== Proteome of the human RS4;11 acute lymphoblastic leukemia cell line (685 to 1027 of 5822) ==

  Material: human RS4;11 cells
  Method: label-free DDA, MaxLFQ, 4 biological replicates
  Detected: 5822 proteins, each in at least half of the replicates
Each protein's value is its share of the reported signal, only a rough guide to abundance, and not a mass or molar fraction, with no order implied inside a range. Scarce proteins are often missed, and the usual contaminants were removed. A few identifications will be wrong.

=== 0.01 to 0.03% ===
AASS (Alpha-aminoadipic semialdehyde synthase, mitochondrial); ABCF1 (ATP-binding cassette sub-family F member 1); ABCF2 (ATP-binding cassette sub-family F member 2); ABHD14B (Putative protein-lysine deacylase ABHD14B); ACACA (Acetyl-CoA carboxylase 1); ACADVL (Very long-chain specific acyl-CoA dehydrogenase, mitochondrial); ACP1 (Low molecular weight phosphotyrosine protein phosphatase); ACTL6A (Actin-like protein 6A); ACTN1 (Alpha-actinin-1); ADAM10 (Disintegrin and metalloproteinase domain-containing protein 10); ADK (Adenosine kinase); ADNP (Activity-dependent neuroprotector homeobox protein); AFG3L2 (Mitochondrial inner membrane m-AAA protease component AFG3L2); AGPS (Alkyldihydroxyacetonephosphate synthase, peroxisomal); AIFM1 (Apoptosis-inducing factor 1, mitochondrial); AIMP1 (Aminoacyl tRNA synthase complex-interacting multifunctional protein 1); AIMP2 (Aminoacyl tRNA synthase complex-interacting multifunctional protein 2); AIP (AH receptor-interacting protein); AKAP17A (A-kinase anchor protein 17A); ALDH9A1 (4-trimethylaminobutyraldehyde dehydrogenase); ALDOC (Fructose-bisphosphate aldolase C); ANP32E (Acidic leucine-rich nuclear phosphoprotein 32 family member E).
ANXA7 (Annexin A7); AP2A1 (AP-2 complex subunit alpha-1); AP2A2 (AP-2 complex subunit alpha-2); APRT (Adenine phosphoribosyltransferase); ARCN1 (Coatomer subunit delta); ARFGEF1 (Brefeldin A-inhibited guanine nucleotide-exchange protein 1); ARHGAP1 (Rho GTPase-activating protein 1); ARHGAP45 (Rho GTPase-activating protein 45); ARPC3 (Actin-related protein 2/3 complex subunit 3); ATAD2 (ATPase family AAA domain-containing protein 2); ATAD3A (ATPase family AAA domain-containing protein 3A); ATL3 (Atlastin-3); ATP1B3 (Sodium/potassium-transporting ATPase subunit beta-3); ATP5F1C (ATP synthase F(1) complex subunit gamma, mitochondrial); ATP5PO (ATP synthase peripheral stalk subunit OSCP, mitochondrial); ATP6V1A (V-type proton ATPase catalytic subunit A); ATXN10 (Ataxin-10); BAG2 (BAG family molecular chaperone regulator 2); BCAP31 (B-cell receptor-associated protein 31); BLMH (Bleomycin hydrolase); BOLA2 (BolA-like protein 2); BRIX1 (Ribosome biogenesis protein BRX1 homolog).
BSG (Basigin); BTF3 (Transcription factor BTF3); BZW1 (eIF5-mimic protein 2); BZW2 (eIF5-mimic protein 1); CAMK2D (Calcium/calmodulin-dependent protein kinase type II subunit delta); CCAR1 (Cell division cycle and apoptosis regulator protein 1); CDC5L (Cell division cycle 5-like protein); CELF2 (CUGBP Elav-like family member 2); CENPF (Centromere protein F); CHAMP1 (Chromosome alignment-maintaining phosphoprotein 1); CHERP (Calcium homeostasis endoplasmic reticulum protein); CIP29 (CIP29 protein); CLIC4 (Chloride intracellular channel protein 4); CLINT1 (Clathrin interactor 1); CLTA (Clathrin light chain A); CLUH (Clustered mitochondria protein homolog); CNOT1 (CCR4-NOT transcription complex subunit 1); CNP (2',3'-cyclic-nucleotide 3'-phosphodiesterase); CNPY2 (Protein canopy homolog 2); COPB2 (Coatomer subunit beta'); COPG1 (Coatomer subunit gamma-1); CORO1C (Coronin-1C).
CPNE1 (Copine-1); CPNE3 (Copine-3); CRYZ (Quinone oxidoreductase); CSNK2A1/CSNK2A3 (Casein kinase II subunit alpha); CUL1 (Cullin-1); CYC1 (Cytochrome c1, heme protein, mitochondrial); DAZAP1 (DAZ-associated protein 1); DCTN1 (Dynactin subunit 1); DCTN2 (Dynactin subunit 2); DCTPP1 (dCTP pyrophosphatase 1); DDOST (Dolichyl-diphosphooligosaccharide--protein glycosyltransferase 48 kDa subunit); DDX42 (ATP-dependent RNA helicase DDX42); DDX6 (Probable ATP-dependent RNA helicase DDX6); DHX30 (ATP-dependent RNA helicase DHX30); DIS3 (Exosome complex exonuclease RRP44); DLAT (Dihydrolipoyllysine-residue acetyltransferase component of pyruvate dehydrogenase complex, mitochondrial); DNAJC7 (DnaJ homolog subfamily C member 7); DNAJC8 (DnaJ homolog subfamily C member 8); DOCK2 (Dedicator of cytokinesis protein 2); DOK3 (Docking protein 3); DPYSL3 (Dihydropyrimidinase-related protein 3); DRG1 (Developmentally-regulated GTP-binding protein 1).
DTYMK (Thymidylate kinase); DYNC1LI1 (Cytoplasmic dynein 1 light intermediate chain 1); ECH1 (Delta(3,5)-Delta(2,4)-dienoyl-CoA isomerase, mitochondrial); ECPAS (Proteasome adapter and scaffold protein ECM29); EDC4 (Enhancer of mRNA-decapping protein 4); EDF1 (Endothelial differentiation-related factor 1); EEA1 (Early endosome antigen 1); EIF1AY (Eukaryotic translation initiation factor 1A, Y-chromosomal); EIF3D (Eukaryotic translation initiation factor 3 subunit D); EIF3G (Eukaryotic translation initiation factor 3 subunit G); EIF3H (Eukaryotic translation initiation factor 3 subunit H); EIF3K (Eukaryotic translation initiation factor 3 subunit K); EIF3M (Eukaryotic translation initiation factor 3 subunit M); EIF4E (Eukaryotic translation initiation factor 4E); EIF5 (Eukaryotic translation initiation factor 5); EIF6 (Eukaryotic translation initiation factor 6); ELAC2 (Zinc phosphodiesterase ELAC protein 2); ELOB (Elongin-B); ELOC (Elongin-C); EPB41 (Protein 4.1); ERAP1 (Endoplasmic reticulum aminopeptidase 1); ERGIC1 (Endoplasmic reticulum-Golgi intermediate compartment protein 1).
ERP29 (Endoplasmic reticulum resident protein 29); ERP44 (Endoplasmic reticulum resident protein 44); ESYT2 (Extended synaptotagmin-2); EWSR1 (RNA-binding protein EWS); EXOSC10 (Exosome complex component 10); FAM120A (Constitutive coactivator of PPAR-gamma-like protein 1); FAU (Ubiquitin-like FUBI-ribosomal protein eS30 fusion protein); FDFT1 (Squalene synthase); FKBP1A (Peptidyl-prolyl cis-trans isomerase FKBP1A); FLII (Protein flightless-1 homolog); FXR1 (RNA-binding protein FXR1); G3BP2 (Ras GTPase-activating protein-binding protein 2); GATD3 (Glutamine amidotransferase-like class 1 domain-containing protein 3, mitochondrial); GEMIN5 (Gem-associated protein 5); GFPT1 (Glutamine--fructose-6-phosphate aminotransferase [isomerizing] 1); GINS3 (DNA replication complex GINS protein PSF3); GLG1 (Golgi apparatus protein 1); GLS (Glutaminase kidney isoform, mitochondrial); GMFG (Glia maturation factor gamma); GOT1 (Aspartate aminotransferase, cytoplasmic); GRB2 (Growth factor receptor-bound protein 2); GRK2 (Beta-adrenergic receptor kinase 1).
GSN (Gelsolin); GTPBP4 (GTP-binding protein 4); H1-10 (Histone H1.10); H2BC21/H2BC11/H2BC3/… (Histone H2B type 2-E); HADHB (Trifunctional enzyme subunit beta, mitochondrial); HARS1 (Histidine--tRNA ligase, cytoplasmic); HDAC1 (Histone deacetylase 1); HDLBP (Vigilin); HK2 (Hexokinase-2); HLA-C (HLA class I histocompatibility antigen, C alpha chain); HMGCS1 (Hydroxymethylglutaryl-CoA synthase, cytoplasmic); HNRNPH3 (Heterogeneous nuclear ribonucleoprotein H3); HSD17B12 (Very-long-chain 3-oxoacyl-CoA reductase); HSD17B4 (Peroxisomal multifunctional enzyme type 2); HSP90AB2P (Putative heat shock protein HSP 90-beta 2); HTATSF1 (17S U2 SnRNP complex component HTATSF1); HYOU1 (Hypoxia up-regulated protein 1); IARS2 (Isoleucine--tRNA ligase, mitochondrial); IDH3A (Isocitrate dehydrogenase [NAD] subunit alpha, mitochondrial); IGF2R (Cation-independent mannose-6-phosphate receptor); IRF2BP2 (Interferon regulatory factor 2-binding protein 2); KPNA3 (Importin subunit alpha-4).
LARP1 (La-related protein 1); LASP1 (LIM and SH3 domain protein 1); LEF1 (Lymphoid enhancer-binding factor 1); LIG1 (DNA ligase 1); LMAN1 (Protein ERGIC-53); LONP1 (Lon protease homolog, mitochondrial); LRRC40 (Leucine-rich repeat-containing protein 40); LRRC47 (Leucine-rich repeat-containing protein 47); LTA4H (Leukotriene A-4 hydrolase); MAN2B1 (Lysosomal alpha-mannosidase); MAPK1 (Mitogen-activated protein kinase 1); MAPRE1 (Microtubule-associated protein RP/EB family member 1); MBNL1 (Muscleblind-like protein 1); MDN1 (Midasin); ME2 (NAD-dependent malic enzyme, mitochondrial); METAP1 (Methionine aminopeptidase 1); MICAL1 ([F-actin]-monooxygenase MICAL1); MRE11 (Double-strand break repair protein MRE11); MRTO4 (mRNA turnover protein 4 homolog); MSH2 (DNA mismatch repair protein Msh2); MTCH2 (Mitochondrial carrier homolog 2); MTHFD1L (Monofunctional C1-tetrahydrofolate synthase, mitochondrial).
MTHFD2 (Bifunctional methylenetetrahydrofolate dehydrogenase/cyclohydrolase, mitochondrial); MTREX (Exosome RNA helicase MTR4); NAMPT (Nicotinamide phosphoribosyltransferase); NANS (N-acetylneuraminate-9-phosphate synthase); NAPA (Alpha-soluble NSF attachment protein); NCBP1 (Nuclear cap-binding protein subunit 1); NDUFS3 (NADH dehydrogenase [ubiquinone] iron-sulfur protein 3, mitochondrial); NME1 (Nucleoside diphosphate kinase A); NSF (Vesicle-fusing ATPase); NSFL1C (NSFL1 cofactor p47); NUCB2 (Nucleobindin-2); NUDT5 (ADP-sugar pyrophosphatase); NUP153 (Nuclear pore complex protein Nup153); NUP155 (Nuclear pore complex protein Nup155); NUP210 (Nuclear pore membrane glycoprotein 210); NUP214 (Nuclear pore complex protein Nup214); NUP50 (Nuclear pore complex protein Nup50); NUP98 (Nuclear pore complex protein Nup98-Nup96); OGT (UDP-N-acetylglucosamine--peptide N-acetylglucosaminyltransferase 110 kDa subunit); OPA1 (Dynamin-like GTPase OPA1, mitochondrial); OTUB1 (Ubiquitin thioesterase OTUB1); OXCT1 (Succinyl-CoA:3-ketoacid coenzyme A transferase 1, mitochondrial).
PABPC4 (Polyadenylate-binding protein 4); PACSIN2 (Protein kinase C and casein kinase substrate in neurons protein 2); PCK2 (Phosphoenolpyruvate carboxykinase [GTP], mitochondrial); PCM1 (Pericentriolar material 1 protein); PCMT1 (Protein-L-isoaspartate(D-aspartate) O-methyltransferase); PCNP (PEST proteolytic signal-containing nuclear protein); PDCD5 (Programmed cell death protein 5); PDHA1 (Pyruvate dehydrogenase E1 component subunit alpha, somatic form, mitochondrial); PDHB (Pyruvate dehydrogenase E1 component subunit beta, mitochondrial); PDS5A (Sister chromatid cohesion protein PDS5 homolog A); PELP1 (Proline-, glutamic acid- and leucine-rich protein 1); PES1 (Pescadillo homolog); PFKP (ATP-dependent 6-phosphofructokinase, platelet type); PGLS (6-phosphogluconolactonase); PGM1 (Phosphoglucomutase-1); PGM2 (Phosphopentomutase); PITPNB (Phosphatidylinositol transfer protein beta isoform); PLEC (Plectin); PLPBP (Pyridoxal phosphate homeostasis protein); PNN (Pinin); POLR2A (DNA-directed RNA polymerase II subunit RPB1); POLR2B (DNA-directed RNA polymerase II subunit RPB2).
PPID (Peptidyl-prolyl cis-trans isomerase D); PRDX4 (Peroxiredoxin-4); PRDX5 (Peroxiredoxin-5, mitochondrial); PREP (Prolyl endopeptidase); PRKAR1A (cAMP-dependent protein kinase type I-alpha regulatory subunit); PRMT5 (Protein arginine N-methyltransferase 5); PRPF40A (Pre-mRNA-processing factor 40 homolog A); PRPS1 (Ribose-phosphate pyrophosphokinase 1); PSAP (Prosaposin); PSMA3 (Proteasome subunit alpha type-3); PSMB1 (Proteasome subunit beta type-1); PSMB2 (Proteasome subunit beta type-2); PSMC3 (26S proteasome regulatory subunit 6A); PSMC5 (26S proteasome regulatory subunit 8); PSMD12 (26S proteasome non-ATPase regulatory subunit 12); PSMD4 (26S proteasome non-ATPase regulatory subunit 4); PSMD6 (26S proteasome non-ATPase regulatory subunit 6); PSME3 (Proteasome activator complex subunit 3); PTK2B (Protein-tyrosine kinase 2-beta); PUF60 (Poly(U)-binding-splicing factor PUF60); PYCARD (Apoptosis-associated speck-like protein containing a CARD); RAB14 (Ras-related protein Rab-14).
RAB2A (Ras-related protein Rab-2A); RAVER1 (Ribonucleoprotein PTB-binding 1); RBM25 (RNA-binding protein 25); RBM28 (RNA-binding protein 28); RBM4 (RNA-binding protein 4); RCN1 (Reticulocalbin-1); RECQL (ATP-dependent DNA helicase Q1); RIF1 (Telomere-associated protein RIF1); RNF213 (E3 ubiquitin-protein ligase RNF213); RPA1 (Replication protein A 70 kDa DNA-binding subunit); RPL21 (Large ribosomal subunit protein eL21); RPL22 (Large ribosomal subunit protein eL22); RPL29 (Large ribosomal subunit protein eL29); RPL35A (Large ribosomal subunit protein eL33); RPL36 (Large ribosomal subunit protein eL36); RPL36AL (Ribosomal protein eL42-like); RPS24 (Small ribosomal subunit protein eS24); RPS26/RPS26P11 (Small ribosomal subunit protein eS26); RPS29 (Small ribosomal subunit protein uS14); RRM1 (Ribonucleoside-diphosphate reductase large subunit); RRP12 (RRP12-like protein); RTN4 (Reticulon-4).
SAFB (Scaffold attachment factor B1); SAP18 (Histone deacetylase complex subunit SAP18); SARS1 (Serine--tRNA ligase, cytoplasmic); SART1 (U4/U6.U5 tri-snRNP-associated protein 1); SCP2 (Sterol carrier protein 2); SEC22B (Vesicle-trafficking protein SEC22b); SEC31A (Protein transport protein Sec31A); SEPTIN1 (Septin-1); SEPTIN2 (Septin-2); SF1 (Splicing factor 1); SF3A2 (Splicing factor 3A subunit 2); SH3BGRL (Adapter SH3BGRL); SLC1A5 (Neutral amino acid transporter B(0)); SLC25A5 (ADP/ATP translocase 2); SLIRP (SRA stem-loop-interacting RNA-binding protein, mitochondrial); SLTM (SAFB-like transcription modulator); SMARCA4 (SWI/SNF-related matrix-associated actin-dependent regulator of chromatin subfamily A member 4); SMARCD2 (SWI/SNF-related matrix-associated actin-dependent regulator of chromatin subfamily D member 2); SNRNP40 (U5 small nuclear ribonucleoprotein 40 kDa protein); SNRPA (U1 small nuclear ribonucleoprotein A); SNRPA1 (U2 small nuclear ribonucleoprotein A'); SNRPD1 (Small nuclear ribonucleoprotein Sm D1).
SNRPD3 (Small nuclear ribonucleoprotein Sm D3); SNX2 (Sorting nexin-2); SOD2 (Superoxide dismutase [Mn], mitochondrial); SON (Protein SON); SORD (Sorbitol dehydrogenase); SPN (Leukosialin); SRP14 (Signal recognition particle 14 kDa protein); SRP68 (Signal recognition particle subunit SRP68); SRSF9 (Serine/arginine-rich splicing factor 9); STAG2 (Cohesin subunit SA-2); STOML2 (Stomatin-like protein 2, mitochondrial); SUB1 (Activated RNA polymerase II transcriptional coactivator p15); SUCLG1 (Succinate--CoA ligase [ADP/GDP-forming] subunit alpha, mitochondrial); SUCLG2 (Succinate--CoA ligase [GDP-forming] subunit beta, mitochondrial); SUN2 (SUN domain-containing protein 2); SUPT5H (Transcription elongation factor SPT5); SWAP70 (Switch-associated protein 70); TARDBP (TAR DNA-binding protein 43); TBL1XR1 (F-box-like/WD repeat-containing protein TBL1XR1); TCERG1 (Transcription elongation regulator 1); TECR (Very-long-chain enoyl-CoA reductase); THOC2 (THO complex subunit 2).
THOP1 (Thimet oligopeptidase); TIMM44 (Mitochondrial import inner membrane translocase subunit TIM44); TNPO3 (Transportin-3); TPD52L2 (Tumor protein D54); TRA2B (Transformer-2 protein homolog beta); TUBB8/TUBB8B (Tubulin beta-8 chain); TXNDC17 (Thioredoxin domain-containing protein 17); TXNL1 (Thioredoxin-like protein 1); TXNRD1 (Thioredoxin reductase 1, cytoplasmic); U2SURP (U2 snRNP-associated SURP motif-containing protein); UBAP2L (Ubiquitin-associated protein 2-like); UBE2D3/UBE2D2 (Ubiquitin-conjugating enzyme E2 D3); UBE2M (NEDD8-conjugating enzyme Ubc12); UBE2V1 (Ubiquitin-conjugating enzyme E2 variant 1); UBTF (Nucleolar transcription factor 1); UBXN7 (UBX domain-containing protein 7); UFL1 (E3 UFM1-protein ligase 1); UGGT1 (UDP-glucose:glycoprotein glucosyltransferase 1); UGP2 (UTP--glucose-1-phosphate uridylyltransferase); UNC45A (Protein unc-45 homolog A); UQCRC1 (Cytochrome b-c1 complex subunit 1, mitochondrial); VBP1 (Prefoldin subunit 3).
VPS13C (Intermembrane lipid transfer protein VPS13C); VPS4B (Vacuolar protein sorting-associated protein 4B); WARS1 (Tryptophan--tRNA ligase, cytoplasmic); WBP11 (WW domain-binding protein 11); WDR11 (WD repeat-containing protein 11); WDR12 (Ribosome biogenesis protein WDR12); WDR43 (WD repeat-containing protein 43); XPO5 (Exportin-5); YLPM1 (YLP motif-containing protein 1); YWHAH (14-3-3 protein eta); YY1 (Transcriptional repressor protein YY1); ZC3H15 (Zinc finger CCCH domain-containing protein 15); ZRSR2/ZRSR2P1 (U2 small nuclear ribonucleoprotein auxiliary factor 35 kDa subunit-related protein 2).